Proteins of the gastrocnemius muscle in fed, sedentary Wistar rats

Gastrocnemius muscle was taken from adult Wistar rats kept at thermoneutrality that were neither fasted nor exercised. They served as controls in a study of how mild treadmill running during a prolonged fast reshapes skeletal muscle. The rat gastrocnemius is a mixed muscle made up mostly of fast, glycolytic fibres.

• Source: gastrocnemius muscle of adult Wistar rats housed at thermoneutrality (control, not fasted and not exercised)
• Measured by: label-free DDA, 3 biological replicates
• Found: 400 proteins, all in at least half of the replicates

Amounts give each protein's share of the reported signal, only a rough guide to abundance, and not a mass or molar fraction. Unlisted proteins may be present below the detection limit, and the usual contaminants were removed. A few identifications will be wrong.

1. Myh4 [Q29RW1]  390000 ppm
2. Acta1 [P68136]  110000 ppm
3. Ckm [P00564]  50000 ppm
4. Myh7 [P02564]  34000 ppm
5. Myl11 [P04466]  30000 ppm
6. Gapdh [P04797]  28000 ppm
7. Eno3 [P15429]  22000 ppm
8. Atp2a1 [Q64578]  21000 ppm
9. Myl1 [P02600]  20000 ppm
10. Pygm [P09812]  19000 ppm
11. Aldoa [P05065]  18000 ppm
12. Pkm [P11980]  17000 ppm
13. Pgam2 [P16290]  9300 ppm
14. Ldha [P04642]  8700 ppm
15. Ca3 [P14141]  8100 ppm
16. Pvalb [P02625]  7800 ppm
17. Tnnt3 [P09739]  7300 ppm
18. Atp5f1b [P10719]  6600 ppm
19. Tpi1 [P48500]  6200 ppm
20. Pgk1 [P16617]  6200 ppm
21. Pgm1 [P38652]  6000 ppm
22. Mb [Q9QZ76]  5900 ppm
23. Tnni2 [P27768]  4400 ppm
24. Atp5f1a [P15999]  4200 ppm
25. Tpm1 [P04692]  4000 ppm
26. Cmbl [Q7TP52]  3800 ppm
27. Ckmt2 [P09605]  3700 ppm
28. Mdh2 [P04636]  3700 ppm
29. Hba1 [P01946]  3300 ppm
30. Pfkm [P47858]  3200 ppm
31. Gpi [Q6P6V0]  2900 ppm
32. Aco2 [Q9ER34]  2900 ppm
33. Ak1 [P39069]  2700 ppm
34. Atp2a3 [P18596]  2500 ppm
35. Hspa8 [P63018]  2400 ppm
36. Mybpc1 [Q63518]  2400 ppm
37. Casq1 [P19633]  2400 ppm
38. Eno1 [P04764]  2200 ppm
39. Got1 [P13221]  2200 ppm
40. Myl2 [P08733]  1900 ppm
41. Hbb [P02091]  1800 ppm
42. Slc25a4 [Q05962]  1600 ppm
43. Flnc [D3ZHA0]  1600 ppm
44. Pygb [P53534]  1500 ppm
45. Got2 [P00507]  1500 ppm
46. Des [P48675]  1300 ppm
47. Actn1 [Q9Z1P2]  1300 ppm
48. Vdac1 [Q9Z2L0]  1200 ppm
49. Gpd1 [O35077]  1200 ppm
50. Ryr1 [F1LMY4]  1100 ppm
51. Ampd1 [P10759]  1100 ppm
52. Mdh1 [O88989]  1100 ppm
53. Tf [P12346]  1100 ppm
54. Idh2 [P56574]  1000 ppm
55. Park7 [O88767]  1000 ppm
56. Plec [P30427]  960 ppm
57. Eef1a2 [P62632]  930 ppm
58. Myl3 [P16409]  910 ppm
59. H2ac18 [P0CC09]  900 ppm
60. H4c2 [P62804]  880 ppm
61. Tubb4b [Q6P9T8]  800 ppm
62. Uqcrc2 [P32551]  800 ppm
63. Calm3/Calm2/Calm1 [P0DP31]  790 ppm
64. H2bc1 [Q00715]  740 ppm
65. Fhl1 [Q9WUH4]  720 ppm
66. Nme2 [P19804]  630 ppm
67. Acat1 [P17764]  610 ppm
68. Actg1/Actb [P63259]  540 ppm
69. Eef2 [P05197]  540 ppm
70. Pdhb [P49432]  500 ppm
71. Lum [P51886]  500 ppm
72. Atp5pb [P19511]  500 ppm
73. Cox4i1 [P10888]  500 ppm
74. Mt-co2 [P00406]  490 ppm
75. Slc25a3 [P16036]  480 ppm
76. Uqcrc1 [Q68FY0]  470 ppm
77. Tpm2 [P58775]  460 ppm
78. Hadha [Q64428]  460 ppm
79. Tuba4a [Q5XIF6]  450 ppm
80. Ptprn2 [Q63475]  440 ppm
81. Hsp90ab1 [P34058]  430 ppm
82. Ndufs1 [Q66HF1]  410 ppm
83. Slc25a12 [F1LX07]  410 ppm
84. Trim72 [A0JPQ4]  400 ppm
85. Hspd1 [P63039]  390 ppm
86. Eno2 [P07323]  380 ppm
87. Dld [Q6P6R2]  380 ppm
88. Vcp [P46462]  380 ppm
89. Akr1b1 [P07943]  370 ppm
90. Cs [Q8VHF5]  370 ppm
91. Atp2a2 [P11507]  350 ppm, found in 2 of 3
92. Lgals1 [P11762]  350 ppm
93. Idh3a [Q99NA5]  350 ppm
94. Klhl41 [Q9ER30]  340 ppm
95. Anxa6 [P48037]  340 ppm
96. Gc [P04276]  310 ppm
97. Ywhag [P61983]  310 ppm
98. Ogdh [Q5XI78]  290 ppm
99. Acadvl [P45953]  290 ppm
100. Acadl [P15650]  290 ppm
101. Dlat [P08461]  280 ppm
102. Pygl [P09811]  280 ppm, found in 2 of 3
103. Etfa [P13803]  280 ppm
104. Fabp3 [P07483]  270 ppm
105. Sdha [Q920L2]  270 ppm
106. A1i3 [P14046]  270 ppm
107. Tnnt1 [Q7TNB2]  270 ppm, found in 2 of 3
108. Lmna [P48679]  260 ppm
109. Cycs [P62898]  260 ppm
110. Pdha1 [P26284]  250 ppm
111. Mybph [O88599]  240 ppm
112. Ldhb [P42123]  240 ppm
113. Atp5po [Q06647]  230 ppm
114. Fh [P14408]  230 ppm
115. Uqcrfs1 [P20788]  230 ppm
116. Ndufa9 [Q5BK63]  230 ppm
117. Acaa2 [P13437]  230 ppm
118. Ndufa10 [Q561S0]  230 ppm
119. Immt [Q3KR86]  220 ppm
120. Dcn [Q01129]  210 ppm
121. Ywhae [P62260]  210 ppm
122. Acsl1 [P18163]  210 ppm
123. Prdx5 [Q9R063]  200 ppm
124. Gys1 [A2RRU1]  200 ppm
125. Echs1 [P14604]  200 ppm
126. Capza2 [Q3T1K5]  200 ppm
127. Selenbp1 [Q8VIF7]  190 ppm
128. Vdac3 [Q9R1Z0]  190 ppm
129. Pdlim5 [Q62920]  190 ppm
130. Rtn2 [Q6WN19]  190 ppm
131. Etfb [Q68FU3]  190 ppm
132. Anxa2 [Q07936]  180 ppm
133. Sod2 [P07895]  180 ppm
134. P11517 – Hemoglobin subunit beta-2  170 ppm
135. Col1a1 [P02454]  160 ppm
136. Hspa9 [P48721]  160 ppm
137. Hadhb [Q60587]  160 ppm
138. Rtn4 [Q9JK11]  160 ppm
139. Tnni1 [P13413]  150 ppm, found in 2 of 3
140. Capzb [Q5XI32]  150 ppm
141. Gstm2 [P08010]  150 ppm
142. Atp5f1c [P35435]  150 ppm
143. Coq8a [Q5BJQ0]  140 ppm
144. Ppia [P10111]  140 ppm
145. Macrod1 [Q8K4G6]  140 ppm
146. Suclg1 [P13086]  140 ppm
147. Prdx1 [Q63716]  140 ppm
148. Atp5pd [P31399]  140 ppm
149. Glo1 [Q6P7Q4]  140 ppm
150. Serpina1 [P17475]  130 ppm
151. Tuba1a/Tuba3a [P68370]  130 ppm, found in 2 of 3
152. Gstp1 [P04906]  130 ppm
153. Hspb1 [P42930]  130 ppm
154. Idh3B [Q68FX0]  130 ppm
155. Serpina3l [P05544]  120 ppm, found in 2 of 3
156. Vdac2 [P81155]  120 ppm
157. Atp5me [P29419]  110 ppm
158. Hsd17b10 [O70351]  110 ppm
159. Bin1 [O08839]  110 ppm
160. Cox6c2/Cox6c1 [P11951]  100 ppm
161. Coq9 [Q68FT1]  100 ppm
162. Ndufs2 [Q641Y2]  96 ppm
163. Atp1a2/Atp1a3 [P06686]  96 ppm
164. Camk2a [P11275]  95 ppm
165. Idh3g [P41565]  94 ppm
166. Mcpt1 [P09650]  91 ppm
167. Uba1 [Q5U300]  90 ppm
168. Prdx2 [P35704]  87 ppm
169. P56571 – ES1 protein homolog, mitochondrial  84 ppm
170. Fmod [P50609]  83 ppm, found in 2 of 3
171. Cacna2d1 [P54290]  83 ppm
172. Cox7a2 [P35171]  83 ppm
173. Dlst [Q01205]  83 ppm
174. Slc25a11 [P97700]  82 ppm
175. Tpt1 [P63029]  82 ppm
176. Hpx [P20059]  82 ppm
177. Eif4a2 [Q5RKI1]  82 ppm
178. Fbp2 [Q9Z1N1]  81 ppm
179. Mt-nd4 [P05508]  80 ppm
180. Tubb2a/Tubb2b [P85108]  79 ppm
181. Prelp [Q9EQP5]  76 ppm
182. Serpina3k [P05545]  76 ppm
183. Wdr1 [Q5RKI0]  76 ppm
184. Prdx6 [O35244]  76 ppm
185. Glud1 [P10860]  76 ppm
186. Cfl1 [P45592]  74 ppm
187. Phka1 [Q64649]  72 ppm
188. Gdi2 [P50399]  71 ppm
189. Prdx3 [Q9Z0V6]  71 ppm
190. Atp5mf [D3ZAF6]  71 ppm
191. Hspa5 [P06761]  68 ppm
192. Acadm [P08503]  68 ppm
193. Dmd [P11530]  64 ppm
194. Hspa1b/Hspa1a [P0DMW1]  64 ppm, found in 2 of 3
195. Aldh2 [P11884]  64 ppm
196. Gyg1 [O08730]  63 ppm
197. Ndrg2 [Q8VBU2]  60 ppm
198. Pdlim7 [Q9Z1Z9]  60 ppm
199. Ppfia3 [Q91Z79]  59 ppm
200. Mylk2 [P20689]  58 ppm
201. Pfn1 [P62963]  57 ppm
202. Tufm [P85834]  56 ppm
203. Lamb2 [P15800]  55 ppm
204. Bcat2 [O35854]  54 ppm
205. Sar1b [Q5HZY2]  54 ppm, found in 2 of 3
206. Vcl [P85972]  54 ppm, found in 2 of 3
207. Ndufv2 [P19234]  54 ppm
208. Anxa1 [P07150]  53 ppm, found in 2 of 3
209. Crat [Q704S8]  49 ppm
210. Tmod1 [P70567]  49 ppm
211. P4hb [P04785]  49 ppm, found in 2 of 3
212. Anxa5 [P14668]  48 ppm, found in 2 of 3
213. Cpt1b [Q63704]  48 ppm
214. Uba52/Rps27a/Ubb/… [P62986]  47 ppm, found in 2 of 3
215. Arhgdia [Q5XI73]  47 ppm
216. Eci1 [P23965]  47 ppm
217. Cavin1 [P85125]  47 ppm
218. Gsn [Q68FP1]  47 ppm
219. Esd [B0BNE5]  45 ppm
220. Pdlim3 [Q66HS7]  45 ppm
221. Gpt [P25409]  45 ppm
222. Fabp4 [P70623]  45 ppm, found in 2 of 3
223. Atp5mg [Q6PDU7]  44 ppm
224. Speg [Q63638]  43 ppm, found in 2 of 3
225. Calr [P18418]  43 ppm
226. Eef1d [Q68FR9]  43 ppm, found in 2 of 3
227. Cltc [P11442]  42 ppm
228. Rpl6 [P21533]  41 ppm
229. Sdhb [P21913]  40 ppm
230. Ndufa5 [Q63362]  39 ppm, found in 2 of 3
231. Lap3 [Q68FS4]  39 ppm
232. Hint1 [P62959]  39 ppm, found in 2 of 3
233. H3-3b [Q6LED0]  39 ppm, found in 2 of 3
234. H2az1 [P0C0S7]  39 ppm
235. Tpm3 [Q63610]  39 ppm, found in 2 of 3
236. Ola1 [A0JPJ7]  38 ppm
237. Acads [P15651]  38 ppm
238. Rpsa [P38983]  37 ppm, found in 2 of 3
239. Phkg1 [P13286]  37 ppm
240. Prkar2a [P12368]  37 ppm
241. Cryab [P23928]  36 ppm, found in 2 of 3
242. Ndufa11 [Q80W89]  36 ppm
243. Hibadh [P29266]  35 ppm
244. Pgam1 [P25113]  34 ppm
245. Ywhaz [P63102]  33 ppm, found in 2 of 3
246. C3 [P01026]  33 ppm, found in 2 of 3
247. Eif5a [Q3T1J1]  32 ppm
248. Mpst [P97532]  32 ppm
249. Cyb5r1 [Q5EB81]  31 ppm
250. Tst [P24329]  31 ppm
251. Ndufb1 [P0DN35]  30 ppm
252. Acsl6 [P33124]  30 ppm
253. Pgp [D3ZDK7]  30 ppm
254. Ctsd [P24268]  30 ppm
255. Tmem38a [A6ZIQ8]  30 ppm
256. Cand2 [Q9R0L4]  29 ppm
257. Dhrs7c [D3ZGP9]  29 ppm, found in 2 of 3
258. Etfdh [Q6UPE1]  29 ppm, found in 2 of 3
259. Pfn2 [Q9EPC6]  28 ppm, found in 2 of 3
260. Acyp2 [P35745]  28 ppm
261. Rps8 [P62243]  28 ppm, found in 2 of 3
262. H1-4 [P15865]  28 ppm, found in 2 of 3
263. Hadh [Q9WVK7]  28 ppm
264. Myl6 [Q64119]  27 ppm
265. Mpc2 [P38718]  27 ppm
266. Sptan1 [P16086]  27 ppm, found in 2 of 3
267. Nutf2 [P61972]  27 ppm
268. Eef1a1 [P62630]  27 ppm, found in 2 of 3
269. Aldh9a1 [Q9JLJ3]  26 ppm, found in 2 of 3
270. Gstm7 [P08009]  26 ppm
271. Oxct1 [B2GV06]  26 ppm
272. Casq2 [P51868]  26 ppm, found in 2 of 3
273. Eef1g [Q68FR6]  25 ppm
274. Actc1/Acta2/Actg2 [P68035]  24 ppm
275. Tpr [F1MA98]  24 ppm, found in 2 of 3
276. Rplp0 [P19945]  23 ppm, found in 2 of 3
277. Rack1 [P63245]  22 ppm, found in 2 of 3
278. Cacnb1 [P54283]  22 ppm
279. Aldh1l1 [P28037]  22 ppm, found in 2 of 3
280. Ndufs4 [Q5XIF3]  21 ppm, found in 2 of 3
281. Tuba8 [Q6AY56]  21 ppm
282. Aldh6a1 [Q02253]  20 ppm, found in 2 of 3
283. Macroh2a1 [Q02874]  20 ppm, found in 2 of 3
284. Aldh5a1 [P51650]  20 ppm
285. Cap2 [P52481]  20 ppm
286. Myo18a [D3ZFD0]  19 ppm, found in 2 of 3
287. Tubb5 [P69897]  19 ppm, found in 2 of 3
288. Ca1 [B0BNN3]  19 ppm, found in 2 of 3
289. Aifm1 [Q9JM53]  19 ppm
290. Eloc [P83941]  19 ppm
291. Mpi [Q68FX1]  19 ppm
292. Fetub [Q9QX79]  19 ppm
293. Bsg [P26453]  18 ppm
294. Cd36 [Q07969]  18 ppm, found in 2 of 3
295. Gpd2 [P35571]  18 ppm, found in 2 of 3
296. Mt-nd5 [P11661]  18 ppm, found in 2 of 3
297. Rps7 [P62083]  17 ppm
298. Psma5 [P34064]  17 ppm, found in 2 of 3
299. Rpl9 [P17077]  17 ppm
300. Atic [O35567]  17 ppm, found in 2 of 3
301. Atp1a1 [P06685]  17 ppm
302. Gmpr [Q9Z244]  17 ppm, found in 2 of 3
303. Ivd [P12007]  16 ppm, found in 2 of 3
304. Rpl5 [P09895]  15 ppm, found in 2 of 3
305. Rps3a [P49242]  15 ppm
306. Gdi1 [P50398]  15 ppm, found in 2 of 3
307. Mif [P30904]  15 ppm
308. Aprt [P36972]  15 ppm, found in 2 of 3
309. P01835 – Ig kappa chain C region, B allele  15 ppm, found in 2 of 3
310. Ube2n [Q9EQX9]  15 ppm, found in 2 of 3
311. Hspb6 [P97541]  14 ppm, found in 2 of 3
312. Rpl10a [P62907]  14 ppm, found in 2 of 3
313. Ehd2 [Q4V8H8]  14 ppm
314. Rpl7 [P05426]  14 ppm
315. Adh5 [P12711]  14 ppm, found in 2 of 3
316. Mug1 [Q03626]  13 ppm, found in 2 of 3
317. Nit2 [Q497B0]  13 ppm, found in 2 of 3
318. Actn4 [Q9QXQ0]  13 ppm, found in 2 of 3
319. Ppp2ca/Ppp2cb [P63331]  13 ppm, found in 2 of 3
320. Psma7 [P48004]  13 ppm, found in 2 of 3
321. Mapk12 [Q63538]  13 ppm, found in 2 of 3
322. Padi2 [P20717]  13 ppm, found in 2 of 3
323. Phb2 [Q5XIH7]  13 ppm
324. Kpnb1 [P52296]  12 ppm
325. Serpinh1 [P29457]  12 ppm
326. Prkaca [P27791]  12 ppm, found in 2 of 3
327. Rps13 [P62278]  12 ppm
328. Fxr1 [Q5XI81]  12 ppm
329. Capns1 [Q64537]  11 ppm, found in 2 of 3
330. Ddb1 [Q9ESW0]  11 ppm, found in 2 of 3
331. Rps4x [P62703]  11 ppm, found in 2 of 3
332. Psmb1 [P18421]  11 ppm, found in 2 of 3
333. Rab7a [P09527]  11 ppm, found in 2 of 3
334. Cdc42 [Q8CFN2]  11 ppm, found in 2 of 3
335. Ppp1cb/Ppp1cc/Ppp1ca [P62142]  11 ppm
336. Cpt2 [P18886]  11 ppm, found in 2 of 3
337. Hnrnpk [P61980]  11 ppm
338. Rps10 [P63326]  11 ppm
339. Ca2 [P27139]  11 ppm, found in 2 of 3
340. Dync1h1 [P38650]  10 ppm, found in 2 of 3
341. Psmb4 [P34067]  10 ppm, found in 2 of 3
342. Psmc3 [Q63569]  10 ppm
343. Thbs4 [P49744]  10 ppm, found in 2 of 3
344. Aco1 [Q63270]  10 ppm, found in 2 of 3
345. Cacna1s [Q02485]  9.8 ppm, found in 2 of 3
346. Acot2/Acot1 [O55171]  9.4 ppm
347. Glul [P09606]  9.4 ppm, found in 2 of 3
348. Pdia6 [Q63081]  9.1 ppm, found in 2 of 3
349. Txnl1 [Q920J4]  8.8 ppm, found in 2 of 3
350. Naxe [B0BNM1]  8.3 ppm, found in 2 of 3
351. Rps20 [P60868]  8 ppm, found in 2 of 3
352. Cct5 [Q68FQ0]  7.8 ppm
353. Ahcy [P10760]  7.8 ppm, found in 2 of 3
354. Tecr [Q64232]  7.7 ppm, found in 2 of 3
355. Hspa4 [O88600]  7.5 ppm, found in 2 of 3
356. Rnh1 [P29315]  7.4 ppm, found in 2 of 3
357. Rps2 [P27952]  7.3 ppm, found in 2 of 3
358. Msn/Ezr [O35763]  7.3 ppm, found in 2 of 3
359. Rps16 [P62250]  7.2 ppm, found in 2 of 3
360. Psma1 [P18420]  7.1 ppm, found in 2 of 3
361. Pcca [P14882]  7 ppm, found in 2 of 3
362. Rps18 [P62271]  6.9 ppm, found in 2 of 3
363. Rpl13 [P41123]  6.5 ppm, found in 2 of 3
364. Psma2 [P17220]  6.3 ppm, found in 2 of 3
365. Rpl3 [P21531]  6.3 ppm, found in 2 of 3
366. Phb1 [P67779]  6.1 ppm, found in 2 of 3
367. Pccb [P07633]  5.9 ppm, found in 2 of 3
368. Otub1 [B2RYG6]  5.8 ppm, found in 2 of 3
369. Fgg [P02680]  5.6 ppm, found in 2 of 3
370. Nid2 [B5DFC9]  5.6 ppm, found in 2 of 3
371. Psmd2 [Q4FZT9]  5.5 ppm, found in 2 of 3
372. Vars1 [Q04462]  5.4 ppm, found in 2 of 3
373. Cct4 [Q7TPB1]  5.1 ppm, found in 2 of 3
374. Lta4h [P30349]  5 ppm
375. Pgls [P85971]  5 ppm, found in 2 of 3
376. Cct2 [Q5XIM9]  4.7 ppm, found in 2 of 3
377. Cpped1 [Q66H71]  4.5 ppm, found in 2 of 3
378. Ube2v2 [Q7M767]  4.5 ppm, found in 2 of 3
379. Ywhah [P68511]  4.5 ppm, found in 2 of 3
380. Bckdk [Q00972]  4.4 ppm, found in 2 of 3
381. Ddx1 [Q641Y8]  4.3 ppm, found in 2 of 3
382. Nol3 [Q62881]  4.3 ppm, found in 2 of 3
383. Psmd13 [B0BN93]  4.1 ppm, found in 2 of 3
384. Nexn [Q9Z2J4]  3.8 ppm, found in 2 of 3
385. Gnas [Q63803]  3.8 ppm, found in 2 of 3
386. Ckb [P07335]  3.6 ppm, found in 2 of 3
387. Wars1 [Q6P7B0]  3.5 ppm, found in 2 of 3
388. Rpl7a [P62425]  3.4 ppm, found in 2 of 3
389. Cfi [Q9WUW3]  3.1 ppm, found in 2 of 3
390. Pbxip1 [A2VD12]  3 ppm
391. Ptgr2 [Q5BK81]  3 ppm, found in 2 of 3
392. Ubr4 [Q2TL32]  2.8 ppm
393. Ybx3 [Q62764]  2.8 ppm, found in 2 of 3
394. Lactb2 [Q561R9]  2.8 ppm, found in 2 of 3
395. Camk2d [P15791]  2.7 ppm, found in 2 of 3
396. Lrpprc [Q5SGE0]  2.6 ppm, found in 2 of 3
397. Sirt2 [Q5RJQ4]  2.4 ppm
398. Mccc2 [Q5XIT9]  1.8 ppm, found in 2 of 3
399. Kif5b [Q2PQA9]  1.6 ppm, found in 2 of 3
400. Snd1 [Q66X93]  0.99 ppm, found in 2 of 3

Myosin-4, the heavy chain of fast type IIb fibres, leads the list, followed by skeletal alpha-actin and muscle creatine kinase. Glycolytic enzymes such as beta-enolase, GAPDH, aldolase A and glycogen phosphorylase rank high, as expected for a largely fast glycolytic muscle, while slow myosin-7 and myoglobin point to a smaller oxidative component. Haemoglobin comes from blood retained in the tissue.